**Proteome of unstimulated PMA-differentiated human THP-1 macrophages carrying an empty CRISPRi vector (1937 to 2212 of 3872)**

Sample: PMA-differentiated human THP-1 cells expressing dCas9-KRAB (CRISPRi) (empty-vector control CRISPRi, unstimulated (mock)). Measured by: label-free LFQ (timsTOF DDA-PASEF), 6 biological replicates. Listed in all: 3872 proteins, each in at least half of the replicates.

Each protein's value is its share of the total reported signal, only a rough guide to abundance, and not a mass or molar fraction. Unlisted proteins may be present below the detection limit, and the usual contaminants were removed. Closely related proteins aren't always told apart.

1937. ARRB2, Beta-arrestin-2; 80 ppm
1938. RPS4Y1, Small ribosomal subunit protein eS4, Y isoform 1; 80 ppm
1939. NUMBL, Numb-like protein; 80 ppm, detected in 5 of 6
1940. SEH1L, Nucleoporin SEH1; 80 ppm
1941. EXOSC9, Exosome complex component RRP45; 80 ppm
1942. C5AR1, C5a anaphylatoxin chemotactic receptor 1; 80 ppm, detected in 4 of 6
1943. AGPAT1, 1-acyl-sn-glycerol-3-phosphate acyltransferase alpha; 80 ppm, detected in 5 of 6
1944. CYB5R1, NADH-cytochrome b5 reductase 1; 80 ppm
1945. REEP5, Receptor expression-enhancing protein 5; 80 ppm
1946. AKAP8, A-kinase anchor protein 8; 80 ppm
1947. NAA50, N-alpha-acetyltransferase 50; 80 ppm
1948. BAG3, BAG family molecular chaperone regulator 3; 80 ppm
1949. NOC2L, Nucleolar complex protein 2 homolog; 80 ppm
1950. MIA3, Transport and Golgi organization protein 1 homolog; 80 ppm
1951. GLA, Alpha-galactosidase A; 80 ppm
1952. PNPLA6, Patatin-like phospholipase domain-containing protein 6; 79 ppm
1953. NCKAP1L, Nck-associated protein 1-like; 79 ppm
1954. EMC2, ER membrane protein complex subunit 2; 79 ppm
1955. TTC1, Tetratricopeptide repeat protein 1; 79 ppm
1956. HDAC2, Histone deacetylase 2; 79 ppm
1957. CD59, CD59 glycoprotein; 79 ppm
1958. SGPL1, Sphingosine-1-phosphate lyase 1; 79 ppm
1959. THOC6, THO complex subunit 6; 79 ppm
1960. AK1, Adenylate kinase isoenzyme 1; 79 ppm
1961. WDFY1, WD repeat and FYVE domain-containing protein 1; 79 ppm
1962. ATP1B1, Sodium/potassium-transporting ATPase subunit beta-1; 79 ppm
1963. PCYOX1L, Prenylcysteine oxidase 1-like; 79 ppm
1964. EXOSC10, Exosome complex component 10; 79 ppm
1965. PPP1R10, Serine/threonine-protein phosphatase 1 regulatory subunit 10; 79 ppm
1966. MRPL22, Large ribosomal subunit protein uL22m; 79 ppm, detected in 5 of 6
1967. OS9, Protein OS-9; 79 ppm
1968. GCSH, Glycine cleavage system H protein, mitochondrial; 78 ppm
1969. VPS39, Vam6/Vps39-like protein; 78 ppm
1970. DHRS7, Dehydrogenase/reductase SDR family member 7; 78 ppm
1971. PDPK1/PDPK2P, 3-phosphoinositide-dependent protein kinase 1; 78 ppm
1972. UBE2K, Ubiquitin-conjugating enzyme E2 K; 78 ppm
1973. SRI, Sorcin; 78 ppm
1974. MRPS9, Small ribosomal subunit protein uS9m; 78 ppm
1975. AAAS, Aladin; 78 ppm
1976. CHMP6, Charged multivesicular body protein 6; 78 ppm
1977. RABGGTA, Geranylgeranyl transferase type-2 subunit alpha; 78 ppm
1978. RAVER1, Ribonucleoprotein PTB-binding 1; 78 ppm
1979. CPOX, Oxygen-dependent coproporphyrinogen-III oxidase, mitochondrial; 78 ppm
1980. UBA6, Ubiquitin-like modifier-activating enzyme 6; 78 ppm
1981. SERPINB8, Serpin B8; 78 ppm
1982. FAM83H, Protein FAM83H; 78 ppm
1983. PTCD1, Pentatricopeptide repeat-containing protein 1, mitochondrial; 78 ppm, detected in 5 of 6
1984. NCBP2, Nuclear cap-binding protein subunit 2; 77 ppm
1985. GSS, Glutathione synthetase; 77 ppm
1986. PTK2B, Protein-tyrosine kinase 2-beta; 77 ppm
1987. NDUFA2, NADH dehydrogenase [ubiquinone] 1 alpha subcomplex subunit 2; 77 ppm
1988. RRAS, Ras-related protein R-Ras; 77 ppm
1989. ITSN2, Intersectin-2; 77 ppm
1990. IKBIP, Inhibitor of nuclear factor kappa-B kinase-interacting protein; 77 ppm
1991. EMC7, Endoplasmic reticulum membrane protein complex subunit 7; 77 ppm
1992. UTP15, U3 small nucleolar RNA-associated protein 15 homolog; 77 ppm
1993. NIBAN1, Protein Niban 1; 77 ppm
1994. BCL2L13, Bcl-2-like protein 13; 77 ppm
1995. NKRF, NF-kappa-B-repressing factor; 77 ppm
1996. PIK3R1, Phosphatidylinositol 3-kinase regulatory subunit alpha; 76 ppm
1997. ATAD3B, ATPase family AAA domain-containing protein 3B; 76 ppm, detected in 5 of 6
1998. TOM1, Target of Myb1 membrane trafficking protein; 76 ppm
1999. TBL1XR1, F-box-like/WD repeat-containing protein TBL1XR1; 76 ppm
2000. GOLGB1, Golgin subfamily B member 1; 76 ppm
2001. ZNF207, BUB3-interacting and GLEBS motif-containing protein ZNF207; 76 ppm
2002. SLC39A14, Metal cation symporter ZIP14; 76 ppm
2003. CHAMP1, Chromosome alignment-maintaining phosphoprotein 1; 76 ppm
2004. SHC1, SHC-transforming protein 1; 76 ppm
2005. AP3B1, AP-3 complex subunit beta-1; 76 ppm
2006. PDIA5, Protein disulfide-isomerase A5; 76 ppm
2007. TSN, Translin; 76 ppm
2008. ADAM17, Disintegrin and metalloproteinase domain-containing protein 17; 76 ppm
2009. STK26, Serine/threonine-protein kinase 26; 76 ppm
2010. TNFAIP8, Tumor necrosis factor alpha-induced protein 8; 76 ppm
2011. PRKACA, cAMP-dependent protein kinase catalytic subunit alpha; 76 ppm
2012. AGFG1, Arf-GAP domain and FG repeat-containing protein 1; 76 ppm
2013. SMARCD2, SWI/SNF-related matrix-associated actin-dependent regulator of chromatin subfamily D member 2; 76 ppm
2014. NMT1, Glycylpeptide N-tetradecanoyltransferase 1; 75 ppm
2015. ODR4, Protein odr-4 homolog; 75 ppm
2016. PUS1, Pseudouridylate synthase 1 homolog; 75 ppm
2017. DNAJC10, DnaJ homolog subfamily C member 10; 75 ppm
2018. PML, Protein PML; 75 ppm
2019. HACD3, Very-long-chain (3R)-3-hydroxyacyl-CoA dehydratase 3; 75 ppm
2020. HEATR1, HEAT repeat-containing protein 1; 75 ppm
2021. JUN, Transcription factor Jun; 75 ppm
2022. GUK1, Guanylate kinase; 75 ppm
2023. DYNC1LI1, Cytoplasmic dynein 1 light intermediate chain 1; 75 ppm
2024. SMARCA2, SWI/SNF-related matrix-associated actin-dependent regulator of chromatin subfamily A member 2; 75 ppm
2025. GNAQ, Guanine nucleotide-binding protein G(q) subunit alpha; 75 ppm
2026. NCF1B/NCF1/NCF1C, Putative neutrophil cytosol factor 1B; 75 ppm
2027. MRPL48, Large ribosomal subunit protein mL48; 75 ppm
2028. SPPL2A, Signal peptide peptidase-like 2A; 75 ppm
2029. RRP7A, Ribosomal RNA-processing protein 7 homolog A; 75 ppm
2030. SYMPK, Symplekin; 74 ppm
2031. MRPL17, Large ribosomal subunit protein bL17m; 74 ppm
2032. GNA13, Guanine nucleotide-binding protein subunit alpha-13; 74 ppm
2033. ATG7, Ubiquitin-like modifier-activating enzyme ATG7; 74 ppm
2034. TMEM205, Transmembrane protein 205; 74 ppm
2035. PPID, Peptidyl-prolyl cis-trans isomerase D; 74 ppm
2036. REPS1, RalBP1-associated Eps domain-containing protein 1; 74 ppm
2037. FAM98A, Protein FAM98A; 74 ppm
2038. TUBA4A, Tubulin alpha-4A chain; 74 ppm
2039. PPP1R9B, Neurabin-2; 74 ppm
2040. RAB4A, Ras-related protein Rab-4A; 74 ppm
2041. STBD1, Starch-binding domain-containing protein 1; 74 ppm
2042. NPC1, NPC intracellular cholesterol transporter 1; 73 ppm
2043. THOP1, Thimet oligopeptidase; 73 ppm
2044. UNC45A, Protein unc-45 homolog A; 73 ppm
2045. MYO1B, Unconventional myosin-Ib; 73 ppm
2046. RBX1, E3 ubiquitin-protein ligase RBX1; 73 ppm, detected in 4 of 6
2047. SNX1, Sorting nexin-1; 73 ppm
2048. MEPCE, 7SK snRNA methylphosphate capping enzyme; 73 ppm, detected in 5 of 6
2049. PXN, Paxillin; 73 ppm
2050. CAST, Calpastatin; 73 ppm
2051. FEN1, Flap endonuclease 1; 73 ppm
2052. NDUFA9, NADH dehydrogenase [ubiquinone] 1 alpha subcomplex subunit 9, mitochondrial; 73 ppm
2053. STAU1, Double-stranded RNA-binding protein Staufen homolog 1; 73 ppm
2054. ACTR1B, Beta-centractin; 73 ppm
2055. MSR1, Macrophage scavenger receptor types I and II; 73 ppm
2056. ABHD14B, Putative protein-lysine deacylase ABHD14B; 73 ppm
2057. RHBDD1, Rhomboid-related protein 4; 73 ppm
2058. MMAB, Corrinoid adenosyltransferase MMAB; 73 ppm
2059. CTTN, Src substrate cortactin; 72 ppm
2060. MRPL46, Large ribosomal subunit protein mL46; 72 ppm
2061. DNAJC5, DnaJ homolog subfamily C member 5; 72 ppm
2062. SUMF1, Formylglycine-generating enzyme; 72 ppm, detected in 5 of 6
2063. KYNU, Kynureninase; 72 ppm
2064. UTP18, U3 small nucleolar RNA-associated protein 18 homolog; 72 ppm
2065. EXOSC4, Exosome complex component RRP41; 72 ppm
2066. COPS3, COP9 signalosome complex subunit 3; 72 ppm
2067. TCERG1, Transcription elongation regulator 1; 72 ppm
2068. POLR2A, DNA-directed RNA polymerase II subunit RPB1; 72 ppm
2069. PPP1R18, Phostensin; 72 ppm
2070. DOCK11, Dedicator of cytokinesis protein 11; 72 ppm
2071. SEC24D, Protein transport protein Sec24D; 72 ppm
2072. EXOSC2, Exosome complex component RRP4; 72 ppm
2073. COPS5, COP9 signalosome complex subunit 5; 72 ppm
2074. CARS2, Probable cysteine--tRNA ligase, mitochondrial; 72 ppm
2075. SLC25A10, Mitochondrial dicarboxylate carrier; 71 ppm
2076. MRPS23, Small ribosomal subunit protein mS23; 71 ppm
2077. SELENOF, Selenoprotein F; 71 ppm
2078. SPTLC2, Serine palmitoyltransferase 2; 71 ppm
2079. PURA, Transcriptional activator protein Pur-alpha; 71 ppm
2080. UBR4, E3 ubiquitin-protein ligase UBR4; 71 ppm
2081. SRCAP, Helicase SRCAP; 71 ppm
2082. DYNLT1, Dynein light chain Tctex-type 1; 71 ppm
2083. BST2, Bone marrow stromal antigen 2; 71 ppm
2084. DDX27, Probable ATP-dependent RNA helicase DDX27; 71 ppm
2085. ZNF638, Zinc finger protein 638; 71 ppm
2086. RAB29, Ras-related protein Rab-7L1; 71 ppm
2087. SUPV3L1, ATP-dependent RNA helicase SUPV3L1, mitochondrial; 71 ppm
2088. MYBBP1A, Myb-binding protein 1A; 71 ppm
2089. CTSH, Pro-cathepsin H; 71 ppm
2090. MRPL13, Large ribosomal subunit protein uL13m; 71 ppm
2091. CDK11B/CDK11A, Cyclin-dependent kinase 11B; 71 ppm
2092. TXLNA, Alpha-taxilin; 71 ppm
2093. GRWD1, Glutamate-rich WD repeat-containing protein 1; 71 ppm
2094. ACY1, Aminoacylase-1; 71 ppm
2095. POLR2E, DNA-directed RNA polymerases I, II, and III subunit RPABC1; 70 ppm, detected in 5 of 6
2096. PPIL4, Peptidyl-prolyl cis-trans isomerase-like 4; 70 ppm
2097. NEU1, Sialidase-1; 70 ppm
2098. ACAP1, Arf-GAP with coiled-coil, ANK repeat and PH domain-containing protein 1; 70 ppm, detected in 3 of 6
2099. PPP1R7, Protein phosphatase 1 regulatory subunit 7; 70 ppm
2100. FAF1, FAS-associated factor 1; 70 ppm
2101. FTL, Ferritin light chain; 70 ppm
2102. RAE1, mRNA export factor RAE1; 70 ppm
2103. SLC20A2, Sodium-dependent phosphate transporter 2; 70 ppm
2104. PRRC2C, Protein PRRC2C; 70 ppm
2105. DIAPH2, Protein diaphanous homolog 2; 70 ppm
2106. COPS8, COP9 signalosome complex subunit 8; 70 ppm
2107. SIL1, Nucleotide exchange factor SIL1; 70 ppm
2108. EIF2B3, Translation initiation factor eIF2B subunit gamma; 70 ppm
2109. ALDH16A1, Aldehyde dehydrogenase family 16 member A1; 70 ppm
2110. HUWE1, E3 ubiquitin-protein ligase HUWE1; 70 ppm
2111. LYPLA2, Acyl-protein thioesterase 2; 70 ppm
2112. TIMM10, Mitochondrial import inner membrane translocase subunit Tim10; 70 ppm
2113. COX20, Cytochrome c oxidase assembly protein COX20, mitochondrial; 70 ppm
2114. DDX60L, Probable ATP-dependent RNA helicase DDX60-like; 69 ppm
2115. YTHDF3, YTH domain-containing family protein 3; 69 ppm
2116. MGST3, Glutathione S-transferase 3, mitochondrial; 69 ppm
2117. DGLUCY, D-glutamate cyclase, mitochondrial; 69 ppm
2118. STAT3, Signal transducer and activator of transcription 3; 69 ppm
2119. POLDIP2, Polymerase delta-interacting protein 2; 69 ppm
2120. RELA, Transcription factor p65; 69 ppm
2121. ARF6, ADP-ribosylation factor 6; 69 ppm
2122. NRDC, Nardilysin; 69 ppm
2123. PAFAH1B3, Platelet-activating factor acetylhydrolase IB subunit alpha1; 69 ppm
2124. CDK5, Cyclin-dependent kinase 5; 69 ppm
2125. BAG6, Large proline-rich protein BAG6; 69 ppm
2126. DCP1A, mRNA-decapping enzyme 1A; 69 ppm
2127. MRPL21, Large ribosomal subunit protein bL21m; 69 ppm
2128. APPL1, DCC-interacting protein 13-alpha; 69 ppm
2129. VAV1, Proto-oncogene vav; 69 ppm
2130. OAS2, 2'-5'-oligoadenylate synthase 2; 69 ppm
2131. QDPR, Dihydropteridine reductase; 69 ppm
2132. STIM1, Stromal interaction molecule 1; 68 ppm
2133. TOR1A, Torsin-1A; 68 ppm
2134. HRAS, GTPase HRas; 68 ppm
2135. TSPO, Translocator protein; 68 ppm
2136. GAPVD1, GTPase-activating protein and VPS9 domain-containing protein 1; 68 ppm
2137. PDCD10, Programmed cell death protein 10; 68 ppm
2138. GMIP, GEM-interacting protein; 68 ppm
2139. ACACA, Acetyl-CoA carboxylase 1; 68 ppm
2140. EEPD1, Endonuclease/exonuclease/phosphatase family domain-containing protein 1; 68 ppm
2141. TFB2M, Dimethyladenosine transferase 2, mitochondrial; 68 ppm
2142. MMGT1, ER membrane protein complex subunit 5; 68 ppm
2143. ACBD3, Golgi resident protein GCP60; 68 ppm
2144. CPNE3, Copine-3; 68 ppm
2145. ACOT13, Acyl-coenzyme A thioesterase 13; 67 ppm
2146. RBM42, RNA-binding protein 42; 67 ppm
2147. CBX1, Chromobox protein homolog 1; 67 ppm, detected in 5 of 6
2148. INA, Alpha-internexin; 67 ppm
2149. NDUFB3, NADH dehydrogenase [ubiquinone] 1 beta subcomplex subunit 3; 67 ppm
2150. CCDC6, Coiled-coil domain-containing protein 6; 67 ppm
2151. EIF2AK2, Interferon-induced, double-stranded RNA-activated protein kinase; 67 ppm
2152. SART3, Spliceosome associated factor 3, U4/U6 recycling protein; 67 ppm
2153. MCCC1, Methylcrotonoyl-CoA carboxylase subunit alpha, mitochondrial; 67 ppm
2154. LRP1, Prolow-density lipoprotein receptor-related protein 1; 67 ppm
2155. POLR2G, DNA-directed RNA polymerase II subunit RPB7; 67 ppm
2156. MEMO1, Protein MEMO1; 67 ppm
2157. SEC16A, Protein transport protein Sec16A; 67 ppm
2158. ATP6AP1, V-type proton ATPase subunit S1; 67 ppm
2159. SYNE2, Nesprin-2; 67 ppm
2160. GALNT4, Polypeptide N-acetylgalactosaminyltransferase 4; 67 ppm
2161. ARSB, Arylsulfatase B; 67 ppm
2162. POLR2B, DNA-directed RNA polymerase II subunit RPB2; 67 ppm
2163. YPEL5, Protein yippee-like 5; 67 ppm
2164. PRPF39, Pre-mRNA-processing factor 39; 67 ppm, detected in 5 of 6
2165. GLUL, Glutamine synthetase; 67 ppm
2166. COQ8A, Atypical kinase COQ8A, mitochondrial; 67 ppm
2167. BACC1, BPTF-associated chromatin complex component 1; 67 ppm
2168. SNRPF, Small nuclear ribonucleoprotein F; 67 ppm, detected in 4 of 6
2169. DCTN1, Dynactin subunit 1; 67 ppm
2170. MRPL16, Large ribosomal subunit protein uL16m; 67 ppm
2171. GPAA1, GPI-anchor transamidase component GPAA1; 66 ppm
2172. MMUT, Methylmalonyl-CoA mutase, mitochondrial; 66 ppm
2173. DNAJC11, DnaJ homolog subfamily C member 11; 66 ppm
2174. ABCF2, ATP-binding cassette sub-family F member 2; 66 ppm
2175. TATDN1, Deoxyribonuclease TATDN1; 66 ppm
2176. AAK1, AP2-associated protein kinase 1; 66 ppm
2177. UTP4, U3 small nucleolar RNA-associated protein 4 homolog; 66 ppm
2178. NUP37, Nucleoporin Nup37; 66 ppm
2179. UBA5, Ubiquitin-like modifier-activating enzyme 5; 66 ppm
2180. FLOT2, Flotillin-2; 66 ppm
2181. RAB32, Ras-related protein Rab-32; 66 ppm
2182. JPT1, Jupiter microtubule associated homolog 1; 66 ppm, detected in 5 of 6
2183. GEMIN5, Gem-associated protein 5; 66 ppm
2184. TERF2IP, Telomeric repeat-binding factor 2-interacting protein 1; 66 ppm
2185. NUP107, Nuclear pore complex protein Nup107; 66 ppm
2186. LRRC47, Leucine-rich repeat-containing protein 47; 66 ppm
2187. POLR2H, DNA-directed RNA polymerases I, II, and III subunit RPABC3; 66 ppm
2188. AP3D1, AP-3 complex subunit delta-1; 66 ppm
2189. PWP1, Periodic tryptophan protein 1 homolog; 66 ppm
2190. NSA2, Ribosome biogenesis protein NSA2 homolog; 66 ppm
2191. MOB1A/MOB1B, MOB kinase activator 1A; 66 ppm, detected in 5 of 6
2192. ATP6V0D2, V-type proton ATPase subunit d 2; 66 ppm
2193. CD84, SLAM family member 5; 66 ppm
2194. ATP13A3, Polyamine-transporting ATPase 13A3; 65 ppm
2195. SDF4, 45 kDa calcium-binding protein; 65 ppm
2196. RBM10, RNA-binding protein 10; 65 ppm
2197. SAE1, SUMO-activating enzyme subunit 1; 65 ppm
2198. TACO1, Translational activator of cytochrome c oxidase 1; 65 ppm
2199. FAHD2A/FAHD2B, Oxaloacetate tautomerase FAHD2A, mitochondrial; 65 ppm
2200. BMP2K, BMP-2-inducible protein kinase; 65 ppm
2201. PPP6R1, Serine/threonine-protein phosphatase 6 regulatory subunit 1; 65 ppm
2202. PPAN, Suppressor of SWI4 1 homolog; 65 ppm
2203. LGALS8, Galectin-8; 65 ppm
2204. SIAE, Sialate O-acetylesterase; 65 ppm
2205. SLC25A13, Electrogenic aspartate/glutamate antiporter SLC25A13, mitochondrial; 65 ppm
2206. VAMP7, Vesicle-associated membrane protein 7; 65 ppm
2207. MRPS30, Large ribosomal subunit protein mL65; 65 ppm
2208. NAPG, Gamma-soluble NSF attachment protein; 65 ppm
2209. KCTD12, BTB/POZ domain-containing protein KCTD12; 65 ppm
2210. NAA10, N-alpha-acetyltransferase 10; 65 ppm
2211. PEX11B, Peroxisomal membrane protein 11B; 65 ppm
2212. AQR, RNA helicase aquarius; 64 ppm